**TCDM_01477 (Ubiquitin hydrolase) in Trypanosoma cruzi**

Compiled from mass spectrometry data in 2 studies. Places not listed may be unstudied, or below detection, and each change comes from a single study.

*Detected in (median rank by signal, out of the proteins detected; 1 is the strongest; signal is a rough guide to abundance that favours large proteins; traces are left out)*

- cultured cells (Trypanosoma cruzi with Rattus norvegicus): no. 1200 of 3100 (1 study)
- cultured cells: no. 1900 of 3500 (2 studies, 1700 to 2000)

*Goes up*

- metacyclic trypomastigotes vs epimastigotes [Trypanosoma cruzi Sylvio X10 metacyclic trypomastigotes purified from culture vs Trypanosoma cruzi Sylvio X10 epimastigotes from axenic culture]: 2.1x (n=4)
- amastigotes vs epimastigotes [Trypanosoma cruzi Sylvio X10 amastigotes purified from infected H9-C2 cardiomyocyte cultures vs Trypanosoma cruzi Sylvio X10 epimastigotes from axenic culture]: 5x (n=4)
- cell-derived trypomastigotes vs epimastigotes [Trypanosoma cruzi Sylvio X10 cell culture-derived trypomastigotes from infected H9-C2 cardiomyocyte cultures vs Trypanosoma cruzi Sylvio X10 epimastigotes from axenic culture]: 4.8x (n=4)